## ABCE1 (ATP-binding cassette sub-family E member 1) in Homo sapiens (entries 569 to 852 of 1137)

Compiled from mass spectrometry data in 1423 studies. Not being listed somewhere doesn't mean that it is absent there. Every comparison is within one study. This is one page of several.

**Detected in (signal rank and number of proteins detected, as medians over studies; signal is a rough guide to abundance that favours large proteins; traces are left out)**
• HMC3 cells — rank 1600 of 8100 (2 studies, 520 to 2700)
• iPSC-derived microglia — rank 1400 of 6500 (3 studies, 1100 to 1700)
• red blood cells — rank 490 of 760 (1 study)
• MDA-MB-436 cells — rank 720 of 1600 (1 study)
• stem cell-derived cardiomyocyte aggregates — rank 1100 of 4000 (1 study)
• CD8+ T cell clones — rank 960 of 2800 (1 study)
• adipose-derived stem cells — rank 1000 of 3100 (1 study)
• pancreatic tumor epithelium — rank 1000 of 3200 (1 study)
• patient-derived glioblastoma cells — rank 1200 of 4100 (1 study)
• MEG-01 cells — rank 1600 of 7300 (2 studies, 790 to 2300)
• H292 cells — rank 740 of 1700 (1 study)
• HGEK-16 gingival keratinocytes (Homo sapiens with Aggregatibacter aphrophilus) — rank 1000 of 3300 (1 study)
• 3D bone model — rank 1100 of 3300 (1 study)
• N/TERT-1 keratinocytes — rank 1500 of 6900 (1 study)
• UMRC-2 cells — rank 900 of 2400 (1 study)
• colon mucosa — rank 1100 of 3700 (4 studies, 990 to 1400)
• EBC-1 cells — rank 1300 of 5000 (2 studies, 740 to 1900)
• embryo — rank 640 of 1200 (1 study)
• transplanted colon organoids — rank 1300 of 4700 (1 study)
• RCC4 cells — rank 1500 of 6300 (1 study)
• bone marrow — rank 1100 of 3800 (2 studies, 910 to 1400)
• internal thoracic artery endothelial cells — rank 1000 of 3000 (1 study)
• liver spheroids — rank 1400 of 5900 (1 study)
• intermediate monocytes — rank 1200 of 4100 (1 study)
• NCI-H23 cells — rank 1400 of 5400 (2 studies, 1200 to 1500)
• HSMM-C3 cells — rank 1200 of 4100 (1 study)
• frontal lobe — rank 1000 of 3000 (1 study)
• exocrine pancreas parenchyma — rank 930 of 2500 (1 study)
• tear fluid — rank 1000 of 3000 (5 studies, 450 to 1300)
• germinal vesicle oocytes — rank 1500 of 6000 (1 study)
• adipocytes — rank 1200 of 3700 (2 studies, 820 to 1500)
• liver metastasis — rank 1600 of 7000 (1 study)
• granulosa cells — rank 1200 of 4000 (4 studies, 820 to 1600)
• placenta — rank 760 of 1600 (1 study)
• skeletal muscle myotubes — rank 1100 of 3400 (2 studies, 990 to 1200)
• H1688 cells — rank 900 of 2200 (1 study)
• mature monocyte-derived dendritic cells — rank 1200 of 3800 (1 study)
• colon goblet cells — rank 1600 of 6800 (1 study)
• BeWo b30 cells — rank 1200 of 4000 (1 study)
• iPSC-derived retinal pigment epithelium — rank 1700 of 7600 (1 study)
• RH36 cells — rank 1300 of 4300 (1 study)
• monocyte-derived mature dendritic cells — rank 1200 of 3900 (1 study)
• BPH1 cells — rank 780 of 1600 (1 study)
• CD8+ T cells — rank 1000 of 2600 (3 studies, 910 to 1200)
• pancreatic islets — rank 1300 of 4700 (3 studies, 690 to 1700)
• 786-O cells — rank 860 of 1900 (2 studies, 820 to 900)
• nasal epithelium ALI culture (Homo sapiens with Severe acute respiratory syndrome coronavirus 2) — rank 1300 of 4300 (1 study)
• NCI-H292 cells — rank 890 of 2000 (1 study)
• sperm — rank 1400 of 5000 (5 studies, 1100 to 1800)
• HGEK-16 gingival keratinocytes (Homo sapiens with Aggregatibacter actinomycetemcomitans) — rank 1100 of 3300 (1 study)
• paraganglioma — rank 1200 of 3500 (1 study)
• urothelial tumoroids — rank 1200 of 3800 (1 study)
• cardiac fibroblasts — rank 1100 of 3200 (2 studies, 860 to 1400)
• H1975 cells — rank 1100 of 3000 (1 study)
• left atrium — rank 1500 of 5300 (1 study)
• neuroepithelial stem cells — rank 1200 of 3200 (1 study)
• nasal epithelium ALI culture — rank 1300 of 4300 (1 study)
• C3A cells — rank 1200 of 3400 (1 study)
• HFF-1 cells (Homo sapiens with Monkeypox virus) — rank 1100 of 3000 (1 study)
• urothelial tumor cells — rank 1200 of 3700 (1 study)
• pheochromocytoma cells — rank 1200 of 3600 (1 study)
• monocyte-derived macrophages — rank 1400 of 5000 (8 studies, middle half 1100 to 1800)
• HCT-15 cells — rank 1600 of 5900 (2 studies, 420 to 2700)
• brain — rank 1600 of 5700 (2 studies, 1500 to 1600)
• SUP-T1 cells — rank 1100 of 2700 (2 studies, 720 to 1400)
• skin — rank 1200 of 3400 (9 studies, middle half 880 to 1500)
• cardiac organoids — rank 1500 of 5200 (2 studies, 1300 to 1700)
• brainstem organoids — rank 1100 of 3000 (1 study)
• mature monocyte-derived dendritic cells (Homo sapiens with human herpesvirus 2) — rank 1300 of 3800 (1 study)
• colorectal adenoma — rank 1500 of 5200 (2 studies, 1100 to 1900)
• brainstem — rank 1300 of 4000 (1 study)
• breast — rank 1600 of 5900 (3 studies, 690 to 2600)
• VL-17A cells — rank 1600 of 6100 (1 study)
• HCC38 cells — rank 650 of 960 (1 study)
• dermal fibroblasts — rank 1500 of 5300 (10 studies, middle half 730 to 1900)
• tonsil — rank 1500 of 5000 (1 study)
• frontal cortex — rank 1600 of 5500 (2 studies, 880 to 2200)
• glioblastoma tumor — rank 1200 of 3100 (1 study)
• medulloblastoma tumor — rank 1900 of 8300 (1 study)
• colon — rank 1400 of 4400 (6 studies, 1200 to 2200)
• heart left ventricle — rank 1600 of 5500 (3 studies, 1000 to 2100)
• stratum corneum — rank 1300 of 3500 (1 study)
• ascending colon — rank 1000 of 2300 (1 study)
• monocytes — rank 1200 of 3000 (3 studies, 1100 to 2600)
• liver — rank 1500 of 4700 (19 studies, middle half 1300 to 1800)
• platelets — rank 1300 of 3500 (5 studies, 830 to 2300)
• adrenal gland — rank 1800 of 6900 (2 studies, 1300 to 2300)
• right ventricle myocardium — rank 1100 of 2600 (1 study)
• intervertebral disc (Homo sapiens with Mycobacterium tuberculosis) — rank 810 of 1400 (1 study)
• left atrial appendage — rank 1000 of 2200 (1 study)
• diffuse intrinsic pontine glioma cells — rank 1100 of 2600 (1 study)
• primary hepatocytes — rank 1500 of 4900 (3 studies, 1100 to 1600)
• myotubes — rank 1100 of 2500 (3 studies, 380 to 1200)
• breast cell lines — rank 1100 of 2300 (1 study)
• skin mast cells — rank 1200 of 2900 (1 study)
• OVSAHO cells — rank 1600 of 5000 (1 study)
• brown adipocytes — rank 1200 of 3100 (1 study)
• iPSC-derived macrophages — rank 1500 of 4500 (4 studies, 990 to 2200)
• OMM2.3 cells — rank 1300 of 3300 (1 study)
• honeycomb cyst airway — rank 1300 of 3500 (1 study)
• monocyte-derived mature dendritic cells (Homo sapiens with Human alphaherpesvirus 2) — rank 1400 of 3900 (1 study)
• teratoma — rank 1300 of 3400 (1 study)
• Huh7 cells (Homo sapiens with Zika virus) — rank 950 of 1800 (1 study)
• adipose tissue mast cells — rank 1200 of 3000 (1 study)
• hepatocyte spheroids — rank 1300 of 3200 (3 studies, 1200 to 1500)
• kidney — rank 1500 of 4500 (3 studies, 1200 to 2000)
• head and neck squamous cell carcinoma tumor — rank 2200 of 9200 (1 study)
• iPSC-derived midbrain dopaminergic neurons — rank 1900 of 6800 (2 studies, 1400 to 2400)
• mature monocyte-derived dendritic cells (Homo sapiens with human herpesvirus 1) — rank 1400 of 3800 (1 study)
• chronic lymphocytic leukemia cells — rank 1400 of 3800 (3 studies, 800 to 1500)
• macrophages — rank 1400 of 3600 (2 studies, 960 to 1800)
• monocyte-derived mature dendritic cells (Homo sapiens with Human alphaherpesvirus 1) — rank 1400 of 3900 (1 study)
• white matter — rank 1900 of 6900 (1 study)
• intestinal organoid monolayers (Homo sapiens with microbial community) — rank 1800 of 6300 (1 study)
• stem cell-derived islets — rank 1600 of 4700 (1 study)
• oocytes — rank 1000 of 1900 (1 study)
• KURAMOCHI cells — rank 1600 of 5100 (1 study)
• maternal-fetal contact region — rank 800 of 1200 (1 study)
• epidermal keratinocytes — rank 1200 of 2600 (2 studies, 900 to 1400)
• vertebra — rank 1800 of 5700 (1 study)
• right atrium — rank 1700 of 5200 (2 studies, 1600 to 1800)
• intervertebral disc — rank 880 of 1400 (1 study)
• pelvis — rank 1800 of 5400 (1 study)
• olfactory mucosa — rank 1400 of 3300 (1 study)
• umbilical cord blood — rank 1100 of 2200 (1 study)
• brain organoids (Homo sapiens with Oropouche virus) — rank 1700 of 5200 (1 study)
• ovarian carcinoma — rank 1600 of 4400 (1 study)
• rectal cancer — rank 1500 of 4000 (1 study)
• tumor interstitial fluid — rank 1100 of 2200 (1 study)
• epidermis — rank 1100 of 2200 (2 studies, 1100 to 1200)
• oral squamous cell carcinoma — rank 1600 of 4600 (1 study)
• skin tumor — rank 2000 of 6500 (1 study)
• fibroblastic foci — rank 1300 of 2700 (1 study)
• colon submucosa/wall — rank 1300 of 3000 (1 study)
• left ventricle myocardium — rank 1300 of 2700 (2 studies, 1200 to 1300)
• monocytes (Homo sapiens with Zika virus) — rank 1300 of 2800 (1 study)
• LGG275 astrocytoma cells — rank 1800 of 5300 (1 study)
• dentate gyrus — rank 1700 of 4900 (1 study)
• monocyte-derived dendritic cells — rank 1100 of 2100 (1 study)
• thoracic aorta — rank 2000 of 6800 (1 study)
• tumor-associated macrophages — rank 1700 of 4700 (2 studies, 1500 to 1900)
• QH cells — rank 1500 of 3500 (1 study)
• jejunal mucosa — rank 2000 of 6400 (1 study)
• Huh7 cells (Homo sapiens with Poliovirus) — rank 1100 of 1800 (1 study)
• heart — rank 1600 of 4200 (3 studies, 1400 to 1700)
• pancreatic cancer cell lines — rank 1500 of 3500 (1 study)
• HCA2 fibroblasts — rank 1100 of 2000 (1 study)
• entorhinal cortex — rank 1800 of 4800 (1 study)
• OV231 cells — rank 2200 of 7200 (1 study)
• CuFi-5 cells — rank 1500 of 3700 (1 study)
• iPSC-derived neural stem cells (Homo sapiens with Dengue virus) — rank 990 of 1500 (1 study)
• HepaRG cells — rank 1200 of 2200 (3 studies, 1000 to 1300)
• esophageal epithelium — rank 1300 of 2500 (1 study)
• olfactory bulb — rank 1500 of 3300 (1 study)
• hepatocytes — rank 1700 of 4100 (7 studies, 1100 to 2500)
• endometrium — rank 1600 of 4000 (1 study)
• skeletal muscle — rank 1500 of 3200 (7 studies, 660 to 2200)
• skull — rank 1700 of 4200 (2 studies, 1600 to 1800)
• low-density neutrophils — rank 1500 of 3200 (1 study)
• perirhinal cortex — rank 1900 of 4900 (1 study)
• left ventricle — rank 1900 of 5000 (5 studies, 1200 to 2500)
• circulating osteoprogenitor cells — rank 1400 of 2900 (1 study)
• small airway — rank 1400 of 2600 (1 study)
• Huh7 cells (Homo sapiens with Dengue virus) — rank 1200 of 1800 (1 study)
• pancreatic tumor stroma — rank 1200 of 1900 (1 study)
• bile duct — rank 1800 of 4600 (1 study)
• thyroid gland — rank 1700 of 4100 (2 studies, 1500 to 1900)
• interventricular septum — rank 2000 of 5400 (1 study)
• cortical neurons — rank 1300 of 2200 (1 study)
• anterior lens capsule — rank 2000 of 5500 (1 study)
• cardiac microtissue — rank 1600 of 3300 (1 study)
• epithelium overlying fibroblastic foci — rank 1400 of 2500 (1 study)
• sonicate fluid — rank 1400 of 2700 (1 study)
• carotid atherosclerotic plaque — rank 1800 of 4400 (1 study)
• MDA-MB-435 cells — rank 1200 of 2000 (1 study)
• kidney organoids — rank 1700 of 3800 (2 studies, 1600 to 1800)
• intestine — rank 1400 of 2600 (1 study)
• hepatic progenitor cells — rank 1600 of 3400 (1 study)
• CA1 region of hippocampus — rank 2000 of 5300 (1 study)
• urinary bladder — rank 1900 of 4600 (1 study)
• kidney cortex — rank 1900 of 4600 (2 studies, 1800 to 2000)
• cerebral cortex — rank 2100 of 5500 (4 studies, 1800 to 2300)
• meninges — rank 1600 of 3100 (1 study)
• muscle-tendon tissue — rank 1600 of 3000 (1 study)
• placental villi — rank 1600 of 3200 (1 study)
• aortic valve — rank 1800 of 3800 (1 study)
• pancreatic β-like cell spheroids — rank 1400 of 2400 (1 study)
• CaOV3 cells — rank 2100 of 5000 (1 study)
• high-grade glioma — rank 1700 of 3500 (2 studies, 1500 to 2000)
• metastatic tumor — rank 1300 of 2100 (1 study)
• premotor cortex — rank 1800 of 3700 (1 study)
• placental villi (Homo sapiens with Zika virus) — rank 1700 of 3200 (1 study)
• alveolar type 2 epithelial cells — rank 1500 of 2600 (1 study)
• amniotic fluid cells — rank 1500 of 2700 (1 study)
• HK-2 cells — rank 2000 of 4600 (2 studies, 1700 to 2300)
• hippocampus — rank 1900 of 4200 (3 studies, 1100 to 1900)
• induced hepatocytes — rank 2300 of 5900 (1 study)
• differentiated neurons — rank 1700 of 3200 (1 study)
• nasal mucosa — rank 1900 of 4000 (1 study)
• ventricular zone — rank 1500 of 2600 (1 study)
• mitral valve — rank 1700 of 3000 (1 study)
• cerebellum — rank 1900 of 3700 (2 studies, 1700 to 2100)
• craniopharyngioma — rank 1900 of 3600 (1 study)
• metastatic pancreatic ductal adenocarcinoma tumor — rank 2600 of 7000 (1 study)
• ileum — rank 1900 of 3500 (1 study)
• myocardium — rank 1700 of 2800 (1 study)
• substantia nigra — rank 2200 of 5000 (2 studies, 2100 to 2300)
• bronchoalveolar lavage fluid — rank 2200 of 4600 (1 study)
• cortical plate — rank 1700 of 2600 (1 study)
• hTERT-BJ-5ta fibroblasts — rank 1600 of 2300 (1 study)
• vertebra bone marrow — rank 2400 of 5400 (1 study)
• spleen — rank 1900 of 3200 (1 study)
• neutrophils — rank 2000 of 3800 (2 studies, 1100 to 3000)
• SCC-25 cells — rank 1900 of 3300 (1 study)
• Purkinje cells — rank 2000 of 3400 (1 study)
• glioblastoma primary cells — rank 1900 of 3200 (1 study)
• jejunal enterocytes — rank 2700 of 6200 (1 study)
• skull bone marrow — rank 2200 of 4300 (1 study)
• pelvis bone marrow — rank 2500 of 5500 (1 study)
• B cells — rank 1900 of 2900 (3 studies, 900 to 2000)
• iris — rank 1800 of 2800 (1 study)
• dorsolateral prefrontal cortex — rank 1900 of 2800 (1 study)
• PEO1 cells — rank 2800 of 6300 (1 study)
• HSC-6 cells — rank 2000 of 3200 (1 study)
• femoral artery — rank 2200 of 3600 (1 study)
• subcutaneous adipose tissue — rank 2500 of 4800 (2 studies, 2200 to 2800)
• temporal cortex — rank 2600 of 4800 (2 studies, 2300 to 2900)
• blood neutrophils — rank 2300 of 3900 (2 studies, 1600 to 3100)
• right atrial appendage — rank 2400 of 3900 (1 study)
• sensorimotor cortex — rank 2200 of 3200 (1 study)
• HFF cells infected with parasites (Toxoplasma gondii with Homo sapiens) — rank 2500 of 4000 (1 study)
• middle temporal gyrus — rank 2300 of 3200 (1 study)

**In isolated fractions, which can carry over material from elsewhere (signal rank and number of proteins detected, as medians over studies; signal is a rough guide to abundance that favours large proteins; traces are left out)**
• K562 cells, NP-40-soluble fraction — rank 160 of 5400 (1 study)
• fibroblasts, organelles (Homo sapiens with Murine respirovirus) — rank 190 of 6700 (1 study)
• fibroblasts, organelles — rank 190 of 6700 (1 study)
• HEK293F cells, sucrose cushion pellet — rank 120 of 2000 (1 study)
• ASC52telo cells, extracellular vesicles — rank 200 of 3700 (1 study)
• BV-173 cells, cell surface — rank 200 of 2500 (1 study)
• IMR-90 cells, insoluble fraction — rank 380 of 7300 (1 study)
• BEL-1 cells, cell surface — rank 220 of 2300 (1 study)
• C-33 A cells, cytoplasm — rank 220 of 2300 (1 study)
• pancreatic stellate cells, cell surface — rank 200 of 1800 (1 study)
• KOPN-8 cells, cell surface — rank 220 of 2100 (1 study)
• HEK293 cells, soluble fraction — rank 340 of 4300 (1 study)
• NCI-H358 cells in decellularized lung scaffold, extracellular matrix extract (Homo sapiens with Rattus norvegicus) — rank 290 of 3000 (1 study)
• Huh7 cells, cytoplasm — rank 420 of 5700 (1 study)
• MDA-MB-231 cells, culture medium — rank 300 of 3000 (1 study)
• MDA-MB-231 cells, sheddome supernatant — rank 260 of 2100 (1 study)
• pancreatic cancer cell lines, culture medium — rank 370 of 4100 (1 study)
• PC-3 cells, membranes — rank 400 of 4600 (1 study)
• HEK293T cells, FUS droplets — rank 290 of 2400 (1 study)
• BxPC-3 cells, extracellular vesicles (Homo sapiens with Rattus norvegicus) — rank 190 of 960 (1 study)
• HEK293 cells, cytosol — rank 370 of 3500 (1 study)
• HEK293F cells, cytoplasm — rank 480 of 5700 (1 study)
• Jurkat cells, extracellular vesicles — rank 410 of 4100 (2 studies, 210 to 610)
• BxPC-3 cells, extracellular vesicles — rank 390 of 3600 (2 studies, 160 to 630)
• T128 cells, cell surface — rank 340 of 2800 (1 study)
• K562 cells, lysosomal insoluble fraction — rank 410 of 3600 (1 study)
• HEK293F cells, cytosol — rank 370 of 2900 (1 study)
• LAPC-4 cells, extracellular vesicles — rank 520 of 5600 (1 study)
• ARH-77 cells, cell surface — rank 360 of 2500 (1 study)
• MOLM-13 cells, mitochondria — rank 330 of 2100 (1 study)
• lung cancer cell lines, culture medium — rank 460 of 4100 (1 study)
• PANC-1 cells, extracellular vesicles — rank 360 of 2500 (1 study)
• RS4;11 cells, cell surface — rank 370 of 2600 (1 study)
• Expi293F cells, extracellular vesicles — rank 390 of 2900 (1 study)
• fibroblasts, cytosol — rank 570 of 6100 (1 study)
• apoptotic bodies, extracellular vesicles — rank 350 of 2200 (1 study)
• virions (Zaire ebolavirus with Homo sapiens) — rank 430 of 3300 (1 study)
• MM.1S cells, cell surface — rank 400 of 2900 (1 study)
• rhabdomyosarcoma cells, membranes — rank 500 of 4500 (1 study)
• BEAS-2B cells, nucleus — rank 450 of 3600 (1 study)
• SEM cells, cell surface — rank 370 of 2400 (1 study)
• colorectal cancer cell lines, culture medium — rank 490 of 4100 (1 study)
• fibroblasts, cytosol (Homo sapiens with Murine respirovirus) — rank 610 of 5900 (1 study)
• naive pluripotent stem cells, chromatin — rank 590 of 5600 (1 study)
• MHCC97L cells, extracellular vesicles — rank 300 of 1500 (1 study)
• SUP-B15 cells, cell surface — rank 390 of 2300 (1 study)
• MIHA cells, extracellular vesicles — rank 340 of 1800 (1 study)
• BLaER1 cells, chromatin — rank 560 of 4800 (1 study)
• 16HBE14o- cells, microvesicles — rank 500 of 3800 (1 study)
• HEK293T cells, microsomes — rank 660 of 6400 (1 study)
• EBV B lymphoblastoid cells, cell surface — rank 430 of 2700 (1 study)
• Jurkat cells, nucleus — rank 360 of 1900 (1 study)